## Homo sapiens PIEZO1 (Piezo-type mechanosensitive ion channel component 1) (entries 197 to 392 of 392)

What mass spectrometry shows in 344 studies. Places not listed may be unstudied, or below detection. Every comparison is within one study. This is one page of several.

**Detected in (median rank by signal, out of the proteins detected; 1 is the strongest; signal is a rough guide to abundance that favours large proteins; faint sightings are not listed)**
* MV4-11 cells; rank 4500 of 6700 (3 studies, 3600 to 4500)
* HAP1 cells; rank 5100 of 8500 (3 studies, 3400 to 5900)
* renal proximal tubular epithelial cells (Homo sapiens with BK polyomavirus); rank 4800 of 7500 (1 study)
* fibroblasts (Homo sapiens with Human betaherpesvirus 5); rank 4600 of 6900 (1 study)
* NCI-H2030 cells; rank 4900 of 7900 (1 study)
* HEK293T cells; rank 5000 of 8000 (2 studies, 3600 to 6300)
* embryoid bodies; rank 5300 of 9000 (1 study)
* BT-549 cells; rank 4800 of 7500 (1 study)
* renal proximal tubular epithelial cells; rank 4900 of 7500 (1 study)
* iPSC-derived retinal pigment epithelium; rank 4900 of 7600 (1 study)
* glioma stem cells; rank 5200 of 8500 (2 studies, 4400 to 6100)
* MD55A3 cells; rank 5000 of 7700 (1 study)
* skin organoid epidermis; rank 4800 of 7100 (1 study)
* HT-29 cells; rank 5500 of 9400 (2 studies, 4900 to 6100)
* KM12 cells; rank 4700 of 6700 (1 study)
* OVCAR-3 cells; rank 5300 of 8700 (2 studies, 5000 to 5600)
* SNU-C5 cells; rank 5100 of 8000 (1 study)
* synovial membrane; rank 4800 of 7000 (1 study)
* colon organoids; rank 5000 of 7500 (1 study)
* prostate cancer organoids; rank 4900 of 7100 (1 study)
* urothelial cells; rank 5000 of 7500 (1 study)
* HCT116 cells; rank 5200 of 8100 (4 studies, 4400 to 6800)
* iPSC-derived cardiomyocytes; rank 5400 of 8800 (2 studies, 3400 to 7500)
* LP-1 cells; rank 5200 of 8100 (1 study)
* SNU-C5 cells (Homo sapiens with Escherichia coli); rank 5600 of 9100 (1 study)
* urothelial cells (Homo sapiens with BK polyomavirus); rank 5100 of 7500 (1 study)
* A431 cells; rank 5300 of 7900 (1 study)
* embryonic stem cells; rank 5700 of 9000 (1 study)
* RKO cells; rank 5200 of 7400 (1 study)
* CD4+ T cells; rank 5300 of 7700 (1 study)
* HEK293 Flp-In cells; rank 5600 of 8400 (1 study)
* prefrontal cortex; rank 5700 of 8500 (1 study)
* PSN1 cells; rank 5900 of 8900 (1 study)
* SW1463 cells; rank 6000 of 8600 (1 study)
* head and neck squamous cell carcinoma tumor; rank 6300 of 9200 (1 study)
* colorectal tumor; rank 6700 of 10000 (1 study)

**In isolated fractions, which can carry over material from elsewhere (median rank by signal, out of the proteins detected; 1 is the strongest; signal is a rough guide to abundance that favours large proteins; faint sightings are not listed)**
* plasma cells, cell surface; rank 43 of 3500 (1 study)
* TOM-1 cells, cell surface; rank 71 of 2300 (1 study)
* BEL-1 cells, cell surface; rank 72 of 2300 (1 study)
* MIA PaCa-2 cells, cell surface; rank 75 of 1300 (1 study)
* SUP-B15 cells, cell surface; rank 100 of 2300 (1 study)
* B-ALL cell lines, cell surface; rank 58 of 750 (1 study)
* myeloma cell lines, cell surface; rank 73 of 850 (1 study)
* L363 cells, cell surface; rank 140 of 3000 (1 study)
* BV-173 cells, cell surface; rank 150 of 2500 (1 study)
* SEM cells, cell surface; rank 150 of 2400 (1 study)
* red blood cells, membranes; rank 100 of 1100 (1 study)
* pancreatic stellate cells, cell surface; rank 130 of 1800 (1 study)
* KOPN-8 cells, cell surface; rank 170 of 2100 (1 study)
* REH cells, cell surface; rank 190 of 2300 (1 study)
* OVCAR-8 cells, cell surface; rank 160 of 1300 (1 study)
* RPMI 8226 cells, cell surface; rank 250 of 2900 (2 studies, 220 to 280)
* RS4;11 cells, cell surface; rank 240 of 2600 (1 study)
* HaCaT cells, cell surface; rank 170 of 1100 (1 study)
* HFFF-TERT fibroblasts, cell surface; rank 240 of 1900 (2 studies, 220 to 260)
* EBV B lymphoblastoid cells, cell surface; rank 310 of 2700 (1 study)
* HF-TERT fibroblasts, cell surface (Homo sapiens with human cytomegalovirus); rank 260 of 1700 (1 study)
* dermal fibroblasts, extracellular matrix; rank 290 of 1400 (1 study)
* AMO-1 cells, cell surface; rank 420 of 2600 (3 studies, 220 to 450)
* PANC-1 cells, cell surface; rank 360 of 1400 (1 study)
* foreskin fibroblasts, nucleus; rank 630 of 4500 (1 study)
* MM.1S cells, cell surface; rank 600 of 2900 (1 study)
* T128 cells, cell surface; rank 590 of 2800 (1 study)
* RPE1 cells, chromatin; rank 790 of 4600 (1 study)
* Ewing sarcoma xenograft tumors, plasma membrane (Homo sapiens with Mus musculus); rank 530 of 1800 (1 study)
* K562 cells, lysosomes; rank 820 of 3700 (1 study)
* K562 cells, mitochondria; rank 750 of 3100 (1 study)
* metastatic melanoma tissue, extracellular vesicles; rank 1300 of 6000 (1 study)
* K562 cells, lysosomal insoluble fraction; rank 1000 of 3600 (1 study)
* glioblastoma cells, mitochondria-associated membranes; rank 1900 of 7500 (1 study)

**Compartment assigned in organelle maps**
* plasma membrane; MRC-5 cells, fibroblasts, U2OS cells, HCC827 cells, HEK293 cells, CFBE41o- cells
* endoplasmic reticulum; MRC-5 cells, fibroblasts

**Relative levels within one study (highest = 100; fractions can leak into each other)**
* HBMEC/ciB cells plasma membrane 100, hCMEC/D3 cells plasma membrane 54, HBMEC/ciB cells crude membranes 50, hCMEC/D3 cells crude membranes 26
* MCF7 cells 100, HCC70 cells 92, HCC1937 cells 82, HCC1187 cells 69, down to HCC1569 cells 42
* BT-20 cells 100, MCF7 cells 83, SUM149PT cells 72, HCC38 cells 54, down to MDA-MB-157 cells 35
* hepatic stellate cells 100, liver sinusoidal endothelial cells 34, Kupffer cells 5
* foreskin fibroblasts 100, embryoid bodies 57, embryonic stem cells 44
* foreskin fibroblasts 100, embryoid bodies 46, embryonic stem cells 29
* TOM-1 cells cell surface 100, BEL-1 cells cell surface 53, SUP-B15 cells cell surface 52, SEM cells cell surface 42, down to EBV B lymphoblastoid cells cell surface 16
* Kasumi-1 cells 100, SKM-1 cells 51, ME-1 cells 39, KG-1a cells 38, down to MM6 cells 9
* SU.86.86 cells 100, KYSE-270 cells 5
* HUVEC 100, iPSC-derived endothelial cells 87, induced pluripotent stem cells 11
* RPE1 cells 100, U2OS cells 52, HCT116 cells 26, HEK293T cells 16
* MCF7 cells 100, LPS141 cells 78, K562 cells 72, BLM cells 59, down to A431 cells 26
* MOLM-16 cells 100, K562 cells 59, NOMO-1 cells 39
* fractions of HEK293T cells: REEP5-positive ER membrane vesicles 100, microsomes 26, whole 19
* fractions of MDA-MB-231 cells: motile vesicles 100, large extracellular vesicles 88, blebbisomes 61, small extracellular vesicles 23

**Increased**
* human A1847 ovarian cancer cells | dBET6-resistant vs parental | 3.4x (n=4)
* human A1847 ovarian cancer cells | thalidomide-degrader-resistant vs parental | 2.6x (n=4)
* human A375 melanoma cells | gemcitabine (20 nM, 24 h) vs untreated | 1.7x (n=3)
* human ASC/TERT1 adipose-derived mesenchymal stem cells carrying an empty vector | osteogenic induction for 14 days vs growth medium (day 0), mock control cells | 2.3x (n=3)
* human CHLA-10 Ewing sarcoma cells with doxycycline-inducible EWSR1-FLI1 shRNA | doxycycline-induced EWSR1-FLI1 knockdown vs untreated | 1.5x (n=3)
* adipocytes differentiated in culture from stromal vascular fraction cells of human subcutaneous adipose tissue | rosiglitazone vs solvent control | 1.8x (n=7)
* embryoid bodies differentiated from human HS980 embryonic stem cells vs human HS980 embryonic stem cells | embryoid body differentiation vs undifferentiated stem cells | 1.5x (n=3)
* human HCC827 lung adenocarcinoma cells | gefitinib-resistant HCC827/GR vs parental HCC827 | 3.9x (n=3)
* human HCCLM3 hepatocellular carcinoma cells | TGFB1 (10 ng/mL, 48 h) vs untreated | 1.9x (n=3)
* human hTERT RPE-1 retinal pigment epithelial cells | ionizing radiation-induced senescence vs proliferating cells | 2.6x (n=4)
* induced hepatocytes differentiated from human iPSCs in culture vs human induced pluripotent stem cells | induced hepatocytes vs iPSCs, both control | quantified only in iHep control (n=5)
* intestinal biopsies (ileum or colon) from newly diagnosed, treatment-naive patients and healthy controls | Crohn's disease vs healthy control | 1.6x (n=67)
* decellularized extracellular matrix deposited by iPSC-derived cardiac fibroblasts | pro-fibrotic conditions (no bFGF, higher seeding density) vs control (bFGF) | 2.8x (n=3)
* human iPSC-derived cardiomyocytes | day 60 vs day 5 of maturation, wild type | 4.4x (n=3)
* human iPSC-derived cardiomyocytes | day 60 vs day 5 of maturation, cTnC D65A mutant | 12x (n=3)
* human iPSC-derived endothelial cells vs human induced pluripotent stem cells | iPSC-derived endothelial cells (day 21) vs undifferentiated iPSCs | 8x (n=3)
* human induced pluripotent stem cells differentiated into keratinocytes in culture | day 17 of differentiation vs day 0 | 6.8x (n=5)
* human Ff-I01 iPSCs differentiated into hepatocyte-like cells in 2D culture | day 4 of differentiation vs day 0 iPSCs | 1.5x (n=2)
* human Ff-I01 iPSCs differentiated into hepatocyte-like cells in 2D culture | day 7 of differentiation vs day 0 iPSCs | 1.6x (n=3)
* human K562 cells with SNORD91A gene inactivated | PMA vs untreated, in SNORD91A-inactivated cells | quantified only in SNORD91A KO PMA (n=4)
* immortalized human KM155C25 skeletal muscle satellite cells | differentiation day 1 (24 h) vs proliferating myoblasts (day -1) | 1.4x (n=3)
* immortalized human KM155C25 skeletal muscle satellite cells | differentiation day 2 (48 h) vs proliferating myoblasts (day -1) | 1.5x (n=3)
* immortalized human KM155C25 skeletal muscle satellite cells | differentiation day 3 (72 h) vs proliferating myoblasts (day -1) | 1.5x (n=3)
* immortalized human KM155C25 skeletal muscle satellite cells | differentiation day 4 (96 h) vs proliferating myoblasts (day -1) | 1.5x (n=3)
* human MDA-MB-231 breast cancer cells | palbociclib (7 days) vs DMSO, in serum-containing medium | 2.8x (n=2)
* human MDA-MB-231 breast cancer cells | palbociclib (7 days) vs DMSO, serum-free medium for the last 24 h | 2.5x (n=3)
* human pancreatic ductal adenocarcinoma cells | sotorasib (5 days) vs DMSO | 1.6x (n=3)
* human PaTu-8988T pancreatic cancer cells | 5 uM brequinar (24 h) vs DMSO | 1.4x (n=3)
* human ReNcell neural stem cells differentiated into neurons | day 18 vs day 0 of neuronal induction, 2D culture | 1.3x (n=2)
* human induced pluripotent stem cell-derived retinal pigment epithelium monolayers | 48 h after enzymatic dissociation vs undissociated monolayer | 1.5x (n=3)
* human RPE1 cells arrested in G1 with palbociclib | palbociclib 6 days vs 2 days | 1.4x (n=3)
* human RPE1 cells arrested in G1 with palbociclib | palbociclib alone (enlarged) vs palbociclib plus Torin1 for 6 days | 1.4x (n=3)
* human RPE1 cells arrested in G1 with palbociclib | enlarged cells vs contact-inhibited cells, both in palbociclib for 6 days | 1.4x (n=3)
* human SUM159 breast cancer cells | MZ1-resistant vs parental | 1.7x (n=4)
* PMA-differentiated human THP-1 macrophages vs human THP-1 cells | PMA-differentiated M0 macrophages vs undifferentiated THP-1 monocytes | 1.6x (n=3)
* human WI-38 fibroblast cells | aging vs control | 2.3x

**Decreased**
* adrenal gland tissue from children | adrenocortical tumour vs normal adrenal tissue | 1.8x (n=32)
* cultured human cells | FBL knockdown vs scrambled control, 48 h | 1.5x (n=3)
* cultured human cells | FBL knockdown vs scrambled control, 96 h | 1.6x (n=3)
* normal human dermal fibroblasts cultured in vitro | conversion into adipocyte-like cells vs non-converted fibroblasts | 1.9x (n=6)
* human HEK293 cells | COX6B1 knockout vs wild type | 1.6x (n=3)
* human HEK293T cells | chronic heat stress 39 °C for 1 day vs 37 °C, wild type | 1.9x (n=3)
* proliferative early-passage human IMR90 lung fibroblasts | serum starvation (0.01% FBS, 1 day) vs complete medium | 1.9x (n=3)
* human K029A melanoma cells | chronic BRAF-inhibitor resistant vs parental, both DMSO-treated | 1.5x (n=3)
* human K562 leukemia cells | CDS2 knockout vs control sgRNA | 2.7x (n=4)
* fresh-frozen tumour tissue from patients with liver or bile duct cancers | hepatocellular carcinoma vs intrahepatic cholangiocarcinoma on normal liver | 2.7x (n=6)
* lung tissue of non-small cell lung cancer patients | lung tumor vs normal tumor-adjacent tissue | 1.5x (n=25)
* human MCF7 breast cancer cells | long-term estrogen-deprived (LTED) vs parental, both serum-starved and unstimulated | 4.2x (n=3)
* human MCF7 breast cancer cells | long-term estrogen-deprived (LTED) cells in their own estrogen-free medium vs parental cells in normal medium | 2.3x (n=3)
* human MCF7 breast cancer cells | long-term estrogen deprivation vs parental regular medium | 3.5x (n=3)
* human MOLM-14 acute myeloid leukemia cells | 100 nM crenolanib vs DMSO control | 1.3x (n=3)
* human NCI-H2030 lung cancer cells | CDS2 knockout vs control sgRNA | 1.6x (n=4)
* human PaTu-8902 pancreatic cancer cells | 5 uM brequinar (7 days) vs DMSO | 1.9x (n=3)
* human PSN1 pancreatic cancer cells | JNJ-64619178 plus indisulam (96 h) vs DMSO | 3x (n=8)
* in vitro differentiated human SGBS adipocytes | 10 µM TBBPA vs DMSO (4 days) | 2.1x (n=4)
* in vitro differentiated human SGBS adipocytes | 10 µM TCBPA vs DMSO (4 days) | 2x (n=4)
* in vitro differentiated human SGBS adipocytes | 10 µM TBBPA vs DMSO (8 days) | 2.4x (n=4)
* in vitro differentiated human SGBS adipocytes | 10 µM TBBPS vs DMSO (8 days) | 1.7x (n=4)
* in vitro differentiated human SGBS adipocytes | 10 µM TCBPA vs DMSO (8 days) | 3.4x (n=4)
* human SK-MEL-2 melanoma cells | CDS2 knockout vs control sgRNA | 1.7x (n=4)

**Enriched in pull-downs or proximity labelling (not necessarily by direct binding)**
* pull-downs with NeutrAvidin beads from lysates of human bone marrow stromal cells | 6psHA pull-down vs biotin alone | quantified only in 6psHA (n=5)
* anti-HA pull-downs from human glioblastoma cells | CD47 pull-down vs control vector | quantified only in CD47 full length (n=3)
* cell surface of human 293T cells | biotinylated glycoproteins vs non-biotinylated background, parental cells | 880x (n=4)
* cell surface of human 293T cells | biotinylated glycoproteins vs non-biotinylated background, TECPR2 mutant cells | 630x (n=4)
* streptavidin pull-downs from ER membrane fractions of human HEK293T cells treated with oleic acid | TurboID-TMEM120A vs TurboID-NES | quantified only in TMEM120A (n=3)
* GFP-Trap pull-downs from lentivirally transduced human HUVECs | mEGFP-SEC22B pull-down vs mEGFP alone pull-down | quantified only in SEC22B-GFP (n=3)
* streptavidin pull-downs from human U87MG glioma cells | surface-biotinylated capture vs control capture, normoxia | quantified only in Surface normoxia (n=3)
* streptavidin pull-downs from human U87MG glioma cells | surface-biotinylated capture vs control capture, hypoxia | quantified only in Surface hypoxia (n=3)
* streptavidin pull-downs from human U87MG glioma cells | endocytosed biotinylated capture vs control capture, normoxia | quantified only in Endocytosed normoxia (n=3)
* streptavidin pull-downs from human U87MG glioma cells | endocytosed biotinylated capture vs control capture, hypoxia | quantified only in Endocytosed hypoxia (n=3)

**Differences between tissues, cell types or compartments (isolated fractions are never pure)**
* washed milk fat globules from human breast milk | milk fat globule membrane fraction vs intact milk fat globules | 7.1x higher (n=12)
* Homo sapiens CD4+ T cells | membrane/organelle fraction vs cytosol, resting cells | 4.2x higher (n=3)
* cortical brain tissue of healthy adult humans | isolated cerebral vessels vs bulk cortical tissue | 4.5x higher (n=4)
* Homo sapiens | foreskin fibroblasts vs H9 embryonic stem cells | 2.3x higher (n=3)
* Homo sapiens | foreskin fibroblasts vs HS980 embryonic stem cells | 3.3x higher (n=3)
* Homo sapiens foreskin fibroblasts | nuclear vs cytoplasmic fraction, mock-infected | 5.8x higher (n=3)
* Homo sapiens HBMEC/ciB cells | plasma membrane vs crude membrane in HBMEC/ciB cells | 2x higher (n=3)
* Homo sapiens plasma membrane | HBMEC/ciB vs hCMEC/D3 plasma membrane | 1.8x higher (n=3)
* Homo sapiens | HUVECs vs iPSCs | 8.9x higher (n=3)
* extracellular vesicles from human MDA-MB-231 breast cancer cells | MoVes vs small EVs | 4.6x higher (n=3)

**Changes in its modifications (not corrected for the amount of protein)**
* S1391 phosphorylation (Q92508): washed blood platelets from healthy adult volunteers | CRP-XL (10 µg/ml, 5 min) vs resting | 1.3x higher (n=5)
* S1391 phosphorylation (Q92508): human OVCAR5 ovarian cancer cells | cisplatin for 24 h vs untreated, V5-CT45 cells | 2x lower (n=4)
* S1391 phosphorylation (Q92508): human RPE-1 retinal pigment epithelial cells | DYRK1A(WT)-SFB overexpression vs parental | 1.8x higher (n=4)
* S1396 phosphorylation (Q92508): human BT-474 cells | 10% serum (10 min) vs untreated | 13x lower (n=4)
* S1396 phosphorylation (Q92508): human cardiac myocytes (HCM) in culture | 10% serum (10 min) vs untreated | 2.3x lower (n=4)
* S1396 phosphorylation (Q92508): human foreskin fibroblast HFF-1 cells | monkeypox virus infection (24 h) vs mock | 3x higher (n=5)
* S1396 phosphorylation (Q92508): human ML-1 cells | 10% serum (10 min) vs untreated | 8.8x lower (n=4)
* S1396 phosphorylation (Q92508): human RPE-1 retinal pigment epithelial cells | kinase-dead DYRK1A(K188R)-SFB vs wild-type DYRK1A-SFB overexpression | 1.5x higher (n=4)
* S1619 phosphorylation (Q92508): human RPE-1 retinal pigment epithelial cells | DYRK1A(WT)-SFB overexpression vs parental | 1.4x higher (n=4)
* S1621 phosphorylation (Q92508): human Jurkat T cells | activation for 18 h vs unstimulated | 3.1x lower (n=3)
* S1621 phosphorylation (Q92508): human retinal pigment epithelial cells | okadaic acid vs untreated | 1.9x lower (n=3)
* S1621 phosphorylation (Q92508): human RPE-1 retinal pigment epithelial cells | DYRK1A(WT)-SFB overexpression vs parental | 1.7x higher (n=4)
* S1621 phosphorylation (Q92508): human SW-480 colorectal adenocarcinoma cells | LB-100 (4 µM, 12 h) vs untreated | 1.8x lower (n=4)
* S1646 phosphorylation (Q92508): human ACHN kidney cancer cells with RICTOR shRNA vs human ACHN kidney cancer cells with scrambled shRNA | RICTOR shRNA vs scrambled shRNA, both not irradiated | 2.1x lower (n=4)
* S1646 phosphorylation (Q92508): human MCF7 breast cancer cells | long-term estrogen-deprived (LTED) vs parental, both serum-starved and unstimulated | 5.1x lower (n=3)
* S1646 phosphorylation (Q92508): human RPE1 epithelial cells | DYRK1B-SFB overexpression (doxycycline, 36 h) vs DYRK1B control line | 1.8x higher (n=2)
* S1646 phosphorylation (Q92508): human RPE-1 retinal pigment epithelial cells | DYRK1A(WT)-SFB overexpression vs parental | 1.4x higher (n=4)
* S1646 phosphorylation (Q92508): human RPE-1 retinal pigment epithelial cells | kinase-dead DYRK1A(K188R)-SFB vs wild-type DYRK1A-SFB overexpression | 1.5x lower (n=4)
* S1646 phosphorylation (Q92508): differentiated human SGBS adipocytes at day 12 vs human SGBS preadipocytes | differentiated adipocytes (solvent) vs preadipocytes | 2.6x higher (n=4)
* S1646 phosphorylation (Q92508): human pluripotent stem cells differentiating into cerebral organoids | 8 days vs 0 min of differentiation | 1.5x lower (n=4)
* S1646 phosphorylation (Q92508): human SW-480 colorectal adenocarcinoma cells | LB-100 (4 µM, 12 h) vs untreated | 1.6x lower (n=4)
* S1820 phosphorylation (Q92508): human NCI-H358 lung cancer cells | MRTX1257 (72 h) vs DMSO | 1.4x lower (n=4)
* S1820 phosphorylation (Q92508): human MCF7 breast cancer cells | long-term estrogen-deprived (LTED) vs parental, both serum-starved and unstimulated | 4.7x lower (n=3)
* S1820 phosphorylation (Q92508): human OVCAR5 ovarian cancer cells | cisplatin for 24 h vs untreated, V5 control cells | 2.9x higher (n=4)
* S1820 phosphorylation (Q92508): human OVCAR5 ovarian cancer cells | cisplatin for 24 h vs untreated, V5-CT45 cells | 3.2x higher (n=4)
* S393 phosphorylation (Q92508): human MIA PaCa-2 cells | 10% serum (10 min) vs untreated | 2.9x lower (n=4)
* T1644 phosphorylation (Q92508): human RPE1 epithelial cells | DYRK1B-SFB overexpression (doxycycline, 36 h) vs DYRK1B control line | 1.4x higher (n=2)
* T734 phosphorylation (Q92508): human coronary artery endothelial cells in culture | VEGFA (15 min) vs untreated | 1.8x lower (n=4)
* T734 phosphorylation (Q92508): human NCI-H358 lung cancer cells | MRTX1257 (72 h) vs DMSO | 1.4x higher (n=4)